Title: Protein composition of human blood plasma after whole-blood incubation with saline

Citrated whole blood from a healthy donor was mixed with 0.15 M NaCl and incubated for 5 minutes at 25 °C. This saline mix served as the reference for parallel incubations with a Crohn's disease-derived E. coli isolate, with or without adsorbed mucin. Plasma was then separated, precipitated and run on SDS-PAGE, with the main albumin band cut out before in-gel digestion to reveal less abundant proteins. Abundances are emPAI estimates from peptide identifications.

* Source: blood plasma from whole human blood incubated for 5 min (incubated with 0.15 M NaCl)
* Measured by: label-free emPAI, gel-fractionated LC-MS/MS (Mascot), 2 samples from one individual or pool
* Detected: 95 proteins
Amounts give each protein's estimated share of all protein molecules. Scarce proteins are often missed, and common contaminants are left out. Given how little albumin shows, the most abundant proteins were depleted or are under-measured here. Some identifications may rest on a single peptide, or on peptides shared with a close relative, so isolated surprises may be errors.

1. ALB, albumin: 2.1%
2. IGKC, kappa chain C region: 2%
3. SERPINA1: 1.2%
4. FGB, beta chain: 1.1%
5. IGHG1, gamma-1 chain C region: 1%
6. IGHG2, gamma-2 chain C region: 0.98%
7. TF: 0.88%
8. C3: 0.84%
9. APOA1: 0.78%
10. A2M: 0.72%
11. FGG, gamma chain: 0.72%
12. IGHG4, gamma-4 chain C region: 0.71%
13. IGHG3, gamma-3 chain C region: 0.61%
14. IGHM, mu chain C region: 0.6%
15. IGLC2, lambda-2 chain C regions: 0.5%
16. Ig, kappa chain V-III region Ti: 0.48%
17. SERPING1, protease C1 inhibitor: 0.43%
18. FGA, alpha chain: 0.37%
19. SERPINA3: 0.36%
20. CP: 0.35%
21. HP: 0.34%
22. IGHA1, alpha-1 chain C region: 0.33%
23. APOB: 0.31%
24. SERPINC1: 0.3%
25. ITIH4, inhibitor heavy chain H4: 0.24%
26. HPR: 0.23%
27. IGHA2, alpha-2 chain C region: 0.23%
28. A1BG: 0.21%
29. C4B: 0.21%
30. HRG, glycoprotein: 0.17%
31. IGLL5, lambda-like polypeptide 5: 0.17%
32. HPX: 0.17%
33. PLG: 0.15%
34. GC, D-binding protein: 0.15%
35. AGT: 0.14%
36. AHSG: 0.14%
37. ITIH2, inhibitor heavy chain H2: 0.11%
38. IGKV1-5, heavy chain V-I region 5: 0.11%
39. VTN: 0.11%
40. IGKV4-1, kappa chain V-IV region: 0.11%
41. APOA4: 0.1%
42. C4A: 0.1%
43. FN1: 0.097%
44. ITIH1, inhibitor heavy chain H1: 0.088%
45. CFH, factor H: 0.088%
46. C1QC, C1q subcomponent subunit C: 0.084%
47. PZP, zone protein: 0.084%
48. JCHAIN, J chain: 0.079%
49. AMBP: 0.075%
50. CFB, factor B: 0.075%
51. GSN: 0.075%
52. F2: 0.073%
53. PON1, paraoxonase/arylesterase 1: 0.071%
54. ORM2, glycoprotein 2: 0.062%
55. ORM1, glycoprotein 1: 0.057%
56. KNG1: 0.057%
57. IGHV1-2, heavy chain V-I region 2: 0.055%
58. C1QB, C1q subcomponent subunit B: 0.053%
59. C5: 0.053%
60. SERPINA6, globulin: 0.047%
61. SERPINA4: 0.044%
62. F12, factor XII: 0.04%
63. PROS1, K-dependent protein S: 0.038%
64. C1S, C1s subcomponent: 0.035%
65. CD5L, antigen-like: 0.035%
66. PPP1R42, phosphatase 1 regulatory subunit 42: 0.035%
67. C9, component C9: 0.033%
68. IGHD, delta chain C region: 0.031%
69. FETUB: 0.031%
70. SERPINA7, globulin: 0.031%
71. SAG: 0.031%
72. AFM: 0.029%
73. APCS, amyloid P-component: 0.027%
74. RMND1, for meiotic nuclear division protein 1 homolog: 0.026%
75. ITIH3, inhibitor heavy chain H3: 0.026%
76. SERPINF2: 0.026%
77. EFCAB14, calcium-binding domain-containing protein 14: 0.026%
78. C1R, C1r subcomponent: 0.026%
79. LRMP, membrane protein: 0.022%
80. PGLYRP2, amidase: 0.022%
81. IGFALS, growth factor-binding protein complex acid labile subunit: 0.022%
82. CPN2, N subunit 2: 0.022%
83. C7, component C7: 0.022%
84. AZGP1: 0.02%
85. C2: 0.018%
86. IDH3A, dehydrogenase: 0.017%
87. SERPINF1, epithelium-derived factor: 0.015%
88. GPLD1, phospholipase D: 0.013%
89. ARMC2, repeat-containing protein 2: 0.013%
90. C4BPA, protein alpha chain: 0.011%
91. ATRN: 0.0088%
92. L1TD1, type transposase domain-containing protein 1: 0.0067%
93. NRXN1: 0.0045%
94. LPA: 0.0044%
95. EPPK1: 0.0044%

Albumin is the top entry, followed by immunoglobulin constant regions, alpha-1-antitrypsin, fibrinogen chains, transferrin, complement C3, apolipoprotein A-I and alpha-2-macroglobulin. Albumin's share is probably below its true plasma level because its major gel band was excised before digestion. Fibrinogen is retained because the blood was anticoagulated with citrate rather than allowed to clot. Values are shares of the total emPAI in the sample, not absolute amounts. The two biological repeats come from blood of a single donor, so they are not independent individuals.